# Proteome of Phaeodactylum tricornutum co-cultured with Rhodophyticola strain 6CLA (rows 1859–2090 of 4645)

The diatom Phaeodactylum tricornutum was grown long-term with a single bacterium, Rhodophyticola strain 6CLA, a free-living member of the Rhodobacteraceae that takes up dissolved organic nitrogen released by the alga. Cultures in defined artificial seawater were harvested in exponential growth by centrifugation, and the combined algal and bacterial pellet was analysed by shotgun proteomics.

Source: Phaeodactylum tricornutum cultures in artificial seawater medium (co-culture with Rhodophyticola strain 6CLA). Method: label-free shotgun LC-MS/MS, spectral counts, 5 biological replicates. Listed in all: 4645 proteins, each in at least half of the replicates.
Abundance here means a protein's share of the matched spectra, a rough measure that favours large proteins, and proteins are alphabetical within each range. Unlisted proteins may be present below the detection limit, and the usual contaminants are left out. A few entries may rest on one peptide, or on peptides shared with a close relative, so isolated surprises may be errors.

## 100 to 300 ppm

| Id | Protein name |
| --- | --- |
| 2746667936 | Ga0206392_0188 LSU ribosomal protein L9P [uncultured Rhodobacteriaceae sp. PT6CLA] |
| 2746668348 | Ga0206392_0600 SSU ribosomal protein S2P [uncultured Rhodobacteriaceae sp. PT6CLA] |
| 2746668399 | Ga0206392_0651 Fe-Mn family superoxide dismutase [uncultured Rhodobacteriaceae sp. PT6CLA] |
| 2746668732 | Ga0206392_0984 D-cysteine desulfhydrase [uncultured Rhodobacteriaceae sp. PT6CLA] |
| 2746669566 | Ga0206392_1818 succinyl-CoA synthetase (ADP-forming) beta subunit [uncultured Rhodobacteriaceae sp. PT6CLA] |
| 2746670386 | Ga0206392_2638 histidinol dehydrogenase [uncultured Rhodobacteriaceae sp. PT6CLA] |
| 2746670546 | Ga0206392_2798 3-oxoacyl-[acyl-carrier-protein] reductase /acetoacetyl-CoA reductase [uncultured Rhodobacteriaceae sp. PT6CLA] |
| 2746670620 | Ga0206392_2872 electron transfer flavoprotein beta subunit [uncultured Rhodobacteriaceae sp. PT6CLA] |
| 2746670648 | Ga0206392_2900 SSU ribosomal protein S7P [uncultured Rhodobacteriaceae sp. PT6CLA] |
| 2746670654 | Ga0206392_2906 LSU ribosomal protein L4P [uncultured Rhodobacteriaceae sp. PT6CLA] |
| 2746670669 | Ga0206392_2921 LSU ribosomal protein L5P [uncultured Rhodobacteriaceae sp. PT6CLA] |
| 2746670970 | Ga0206392_3222 TRAP-type C4-dicarboxylate transport system substrate-binding protein [uncultured Rhodobacteriaceae sp. PT6CLA] |
| 2746671182 | Ga0206392_3434 protease FtsH subunit HflK [uncultured Rhodobacteriaceae sp. PT6CLA] |
| CSN5 | COP9 SigNalosome subunit 5 {ECO:0000313 |
| DYN1 | Predicted protein {ECO:0000313 |
| GALE1 | UDP-glucose 4-epimerase {ECO:0000313 |
| GLO_1 | Glyoxalase {ECO:0000313 |
| HEME_1 | Uroporphyrinogen decarboxylase {ECO:0000256 |
| MMSDH | Methylmalonate semialdhyde dehydrogenase {ECO:0000313 |
| MYOC3 | Myosin G {ECO:0000313 |
| PFK1 | Pyrophosphate-dependent phosphofructose kinase {ECO:0000313 |
| Phatr3_draftJ1384.p1 | Predicted protein {ECO:0000313 |
| Phatr3_draftJ1649.p1 | Predicted protein {ECO:0000313 |
| Phatr3_draftJ1655.p1 | Predicted protein {ECO:0000313 |
| Phatr3_draftJ706.p1 |  |
| Phatr3_draftJ920.p1 | Predicted protein {ECO:0000313 |
| Phatr3_EG00171.p1 |  |
| Phatr3_EG00291.p1 |  |
| Phatr3_EG00408.p1 |  |
| Phatr3_EG00589.p1 |  |
| Phatr3_EG00599.p1 |  |
| Phatr3_EG00849.p1 |  |
| Phatr3_EG01012.p1 |  |
| Phatr3_EG01367.p1 |  |
| Phatr3_EG01459.p1 |  |
| Phatr3_EG01481.p1 |  |
| Phatr3_EG01563.p1 |  |
| Phatr3_EG01670.p1 |  |
| Phatr3_EG01719.p1 |  |
| Phatr3_EG01781.p1 |  |
| Phatr3_EG01881.p1 |  |
| Phatr3_EG01974.p1 | Gag protein {ECO:0000313 |
| Phatr3_EG02162.p1 |  |
| Phatr3_EG02268.p1 | Predicted protein {ECO:0000313 |
| Phatr3_EG02269.p1 | Predicted protein {ECO:0000313 |
| Phatr3_EG02272.p1 | Predicted protein {ECO:0000313 |
| Phatr3_EG02287.p1 | Predicted protein {ECO:0000313 |
| Phatr3_EG02295.p1 | Predicted protein {ECO:0000313 |
| Phatr3_EG02315.p1 | Predicted protein {ECO:0000313 |
| Phatr3_EG02342.p1 | Predicted protein {ECO:0000313 |
| Phatr3_EG02345.p1 | Predicted protein {ECO:0000313 |
| Phatr3_EG02444.p1 | Predicted protein {ECO:0000313 |
| Phatr3_EG02486.p1 | Predicted protein {ECO:0000313 |
| Phatr3_EG02542.p1 |  |
| Phatr3_EG02655.p1 | Fasciclin domain-containing protein {ECO:0000313 |
| Phatr3_EG02656.p1 | Predicted protein {ECO:0000313 |
| Phatr3_J10024.p1 |  |
| Phatr3_J10655.p1 | Predicted protein {ECO:0000313 |
| Phatr3_J11144.p1 | Predicted protein {ECO:0000313 |
| Phatr3_J11313.p1 | Predicted protein {ECO:0000313 |
| Phatr3_J11402.p1 | Predicted protein {ECO:0000313 |
| Phatr3_J11459.p1 | Predicted protein {ECO:0000313 |
| Phatr3_J12095.p1 |  |
| Phatr3_J12578.p1 | Predicted protein {ECO:0000313 |
| Phatr3_J13005.p1 | Glutathione peroxidase {ECO:0000256 |
| Phatr3_J13095.p1 | Predicted protein {ECO:0000313 |
| Phatr3_J13360.p1 | Predicted protein {ECO:0000313 |
| Phatr3_J1358.p1 | Predicted protein {ECO:0000313 |
| Phatr3_J13602.p1 | Predicted protein {ECO:0000313 |
| Phatr3_J14327.p1 | Predicted protein {ECO:0000313 |
| Phatr3_J14427.p1 | Predicted protein {ECO:0000313 |
| Phatr3_J14535.p1 | Predicted protein {ECO:0000313 |
| Phatr3_J14917.p1 | Predicted protein {ECO:0000313 |
| Phatr3_J15019.p1 | Predicted protein {ECO:0000313 |
| Phatr3_J15081.p1 |  |
| Phatr3_J15399.p1 | Predicted protein {ECO:0000313 |
| Phatr3_J15472.p1 | Predicted protein {ECO:0000313 |
| Phatr3_J15613.p1 | Predicted protein {ECO:0000313 |
| Phatr3_J16499.p1 | Predicted protein {ECO:0000313 |
| Phatr3_J16633.p1 | Predicted protein {ECO:0000313 |
| Phatr3_J17215.p1 | Predicted protein {ECO:0000313 |
| Phatr3_J17304.p1 |  |
| Phatr3_J17362.p1 | Predicted protein {ECO:0000313 |
| Phatr3_J18404.p1 | Predicted protein {ECO:0000313 |
| Phatr3_J1875.p1 | Predicted protein {ECO:0000313 |
| Phatr3_J20885.p1 | Predicted protein {ECO:0000313 |
| Phatr3_J21296.p1 | Biotin synthase {ECO:0000313 |
| Phatr3_J22797.p1 | Predicted protein {ECO:0000313 |
| Phatr3_J23292.p1 | L-galactono-1,4-lactone dehydrogenase {ECO:0000313 |
| Phatr3_J23646.p1 | Predicted protein {ECO:0000313 |
| Phatr3_J25217.p1 | Predicted protein {ECO:0000313 |
| Phatr3_J25298.p1 | Predicted protein {ECO:0000313 |
| Phatr3_J28245.p1 | Chloride channel protein {ECO:0000256 |
| Phatr3_J2936.p1 |  |
| Phatr3_J29502.p1 |  |
| Phatr3_J31718.p1 | Inosine-5'-monophosphate dehydrogenase {ECO:0000256 |
| Phatr3_J31987.p1 | Predicted protein {ECO:0000313 |
| Phatr3_J32237.p1 | Predicted protein {ECO:0000313 |
| Phatr3_J32316.p1 | Predicted protein {ECO:0000313 |
| Phatr3_J3267.p1 | Predicted protein {ECO:0000313 |
| Phatr3_J32813.p1 | Predicted protein {ECO:0000313 |
| Phatr3_J33920.p1 | Predicted protein {ECO:0000313 |
| Phatr3_J34590.p1 | Predicted protein {ECO:0000313 |
| Phatr3_J34932.p1 | Predicted protein {ECO:0000313 |
| Phatr3_J35156.p1 | Predicted protein {ECO:0000313 |
| Phatr3_J35627.p1 | Predicted protein {ECO:0000313 |
| Phatr3_J36080.p1 | Predicted protein {ECO:0000313 |
| Phatr3_J36103.p1 | Predicted protein {ECO:0000313 |
| Phatr3_J36168.p1 | Predicted protein {ECO:0000313 |
| Phatr3_J36420.p1 | Predicted protein {ECO:0000313 |
| Phatr3_J36711.p1 |  |
| Phatr3_J36721.p1 |  |
| Phatr3_J36743.p1 | Predicted protein {ECO:0000313 |
| Phatr3_J36840.p1 | Predicted protein {ECO:0000313 |
| Phatr3_J37608.p1 | Predicted protein {ECO:0000313 |
| Phatr3_J37667.p1 | Predicted protein {ECO:0000313 |
| Phatr3_J37749.p1 | Predicted protein {ECO:0000313 |
| Phatr3_J37835.p1 | Predicted protein {ECO:0000313 |
| Phatr3_J38166.p1 | Predicted protein {ECO:0000313 |
| Phatr3_J38174.p1 | Predicted protein {ECO:0000313 |
| Phatr3_J38280.p1 | Predicted protein {ECO:0000313 |
| Phatr3_J38930.p1 | Predicted protein {ECO:0000313 |
| Phatr3_J3924.p1 | Ubiquitin carboxyl-terminal hydrolase {ECO:0000256 |
| Phatr3_J39325.p1 | Predicted protein {ECO:0000313 |
| Phatr3_J40068.p1 | Predicted protein {ECO:0000313 |
| Phatr3_J40368.p1 | Predicted protein {ECO:0000313 |
| Phatr3_J42129.p1 | Predicted protein {ECO:0000313 |
| Phatr3_J42329.p1 | Predicted protein {ECO:0000313 |
| Phatr3_J42373.p1 | Predicted protein {ECO:0000313 |
| Phatr3_J42496.p1 | Predicted protein {ECO:0000313 |
| Phatr3_J42529.p1 | Predicted protein {ECO:0000313 |
| Phatr3_J42781.p1 | Predicted protein {ECO:0000313 |
| Phatr3_J42794.p1 | Predicted protein {ECO:0000313 |
| Phatr3_J42980.p1 | Predicted protein {ECO:0000313 |
| Phatr3_J43018.p1 | NADPH:adrenodoxin oxidoreductase, mitochondrial {ECO:0000256 |
| Phatr3_J43140.p1 | Predicted protein {ECO:0000313 |
| Phatr3_J43143.p1 |  |
| Phatr3_J43176.p1 | Predicted protein {ECO:0000313 |
| Phatr3_J43224.p1 | Sulfhydryl oxidase {ECO:0000256 |
| Phatr3_J43277.p1 | Probable chorismate mutase {ECO:0000313 |
| Phatr3_J43420.p1 | Predicted protein {ECO:0000313 |
| Phatr3_J43509.p1 | Predicted protein {ECO:0000313 |
| Phatr3_J43743.p1 | Predicted protein {ECO:0000313 |
| Phatr3_J43770.p1 | Predicted protein {ECO:0000313 |
| Phatr3_J43786.p1 | Predicted protein {ECO:0000313 |
| Phatr3_J44015.p1 | Predicted protein {ECO:0000313 |
| Phatr3_J44036.p1 | Predicted protein {ECO:0000313 |
| Phatr3_J44046.p1 | Predicted protein {ECO:0000313 |
| Phatr3_J44050.p1 | Predicted protein {ECO:0000313 |
| Phatr3_J44320.p1 | Predicted protein {ECO:0000313 |
| Phatr3_J44323.p1 | Predicted protein {ECO:0000313 |
| Phatr3_J44399.p1 | Predicted protein {ECO:0000313 |
| Phatr3_J44450.p1 | Predicted protein {ECO:0000313 |
| Phatr3_J44489.p1 | Predicted protein {ECO:0000313 |
| Phatr3_J44512.p1 | Predicted protein {ECO:0000313 |
| Phatr3_J44585.p1 | Peptidyl-prolyl cis-trans isomerase {ECO:0000256 |
| Phatr3_J44773.p1 | Predicted protein {ECO:0000313 |
| Phatr3_J44898.p1 | Predicted protein {ECO:0000313 |
| Phatr3_J44936.p1 | Predicted protein {ECO:0000313 |
| Phatr3_J44968.p1 | Predicted protein {ECO:0000313 |
| Phatr3_J45058.p1 | Predicted protein {ECO:0000313 |
| Phatr3_J45148.p1 | Predicted protein {ECO:0000313 |
| Phatr3_J45153.p1 | Predicted protein {ECO:0000313 |
| Phatr3_J45205.p1 | Predicted protein {ECO:0000313 |
| Phatr3_J45385.p1 | Predicted protein {ECO:0000313 |
| Phatr3_J45557.p1 | Predicted protein {ECO:0000313 |
| Phatr3_J45697.p1 | Predicted protein {ECO:0000313 |
| Phatr3_J45848.p1 | Predicted protein {ECO:0000313 |
| Phatr3_J45880.p1 | Predicted protein {ECO:0000313 |
| Phatr3_J45899.p1 | Predicted protein {ECO:0000313 |
| Phatr3_J45953.p1 | Predicted protein {ECO:0000313 |
| Phatr3_J45960.p1 | Carboxypeptidase {ECO:0000256 |
| Phatr3_J46071.p1 | Predicted protein {ECO:0000313 |
| Phatr3_J46389.p1 |  |
| Phatr3_J46405.p1 | Predicted protein {ECO:0000313 |
| Phatr3_J46406.p1 | Predicted protein {ECO:0000313 |
| Phatr3_J46429.p1 | Predicted protein {ECO:0000313 |
| Phatr3_J46468.p1 |  |
| Phatr3_J46687.p1 | Predicted protein {ECO:0000313 |
| Phatr3_J46707.p1 | Predicted protein {ECO:0000313 |
| Phatr3_J46726.p1 | Predicted protein {ECO:0000313 |
| Phatr3_J46750.p1 | Predicted protein {ECO:0000313 |
| Phatr3_J46770.p1 | Predicted protein {ECO:0000313 |
| Phatr3_J46878.p1 | Predicted protein {ECO:0000313 |
| Phatr3_J46991.p1 | Predicted protein {ECO:0000313 |
| Phatr3_J47099.p1 | Predicted protein {ECO:0000313 |
| Phatr3_J47341.p1 | Predicted protein {ECO:0000313 |
| Phatr3_J47436.p1 | Predicted protein {ECO:0000313 |
| Phatr3_J47573.p1 | Predicted protein {ECO:0000313 |
| Phatr3_J48042.p1 | Predicted protein {ECO:0000313 |
| Phatr3_J48457.p1 | Predicted protein {ECO:0000313 |
| Phatr3_J48613.p1 | Predicted protein {ECO:0000313 |
| Phatr3_J49064.p1 | Predicted protein {ECO:0000313 |
| Phatr3_J49112.p1 | Predicted protein {ECO:0000313 |
| Phatr3_J49154.p1 | Predicted protein {ECO:0000313 |
| Phatr3_J49342.p1 | Predicted protein {ECO:0000313 |
| Phatr3_J49726.p1 | Predicted protein {ECO:0000313 |
| Phatr3_J49774.p1 | Predicted protein {ECO:0000313 |
| Phatr3_J49832.p1 |  |
| Phatr3_J49857.p1 | Predicted protein {ECO:0000313 |
| Phatr3_J49871.p1 | Predicted protein {ECO:0000313 |
| Phatr3_J49903.p1 | Predicted protein {ECO:0000313 |
| Phatr3_J50388.p1 | Predicted protein {ECO:0000313 |
| Phatr3_J50914.p1 | Predicted protein {ECO:0000313 |
| Phatr3_J5099.p1 | Predicted protein {ECO:0000313 |
| Phatr3_J51280.p1 | Predicted protein {ECO:0000313 |
| Phatr3_J51560.p1 | Short-chain dehydrogenase/reductase {ECO:0000313 |
| Phatr3_J51830.p1 | Methylmalonyl-coa mutase {ECO:0000313 |
| Phatr3_J52200.p1 | Predicted protein {ECO:0000313 |
| Phatr3_J52603.p1 | Predicted protein {ECO:0000313 |
| Phatr3_J55010.p1 | Predicted protein {ECO:0000313 |
| Phatr3_J55153.p1 | Pap-fibrillin-ii {ECO:0000313 |
| Phatr3_J5769.p1 | Predicted protein {ECO:0000313 |
| Phatr3_J6402.p1 | Predicted protein {ECO:0000313 |
| Phatr3_J6807.p1 | Predicted protein {ECO:0000313 |
| Phatr3_J7088.p1 | Predicted protein {ECO:0000313 |
| Phatr3_J8363.p1 | Predicted protein {ECO:0000313 |
| Phatr3_J8451.p1 | Predicted protein {ECO:0000313 |
| Phatr3_J8596.p1 | Predicted protein {ECO:0000313 |
| Phatr3_J8802.p1 | Predicted protein {ECO:0000313 |
| Phatr3_J9200.p1 | Predicted protein {ECO:0000313 |
| PHATRDRAFT_22622 | Translation factor GUF1 homolog, mitochondrial |
| PHATRDRAFT_30770 | Cytochrome b5 |
| RFK | Riboflavin kinase {ECO:0000313 |
| RPA2 | Predicted protein {ECO:0000313 |
| rps10 | Small ribosomal subunit protein uS10c |
| rps20 | Small ribosomal subunit protein bS20c |
| SKP1_1 | Predicted protein {ECO:0000313 |
| TIC55 | Tic55 component of chloroplast import machinery {ECO:0000313 |
| TPT2 | Triose phosphate/phosphate translocator {ECO:0000313 |
| VPS45 | Predicted protein {ECO:0000313 |
| YP_874489.1 | hypothetical protein PhtrCp132 (chloroplast) |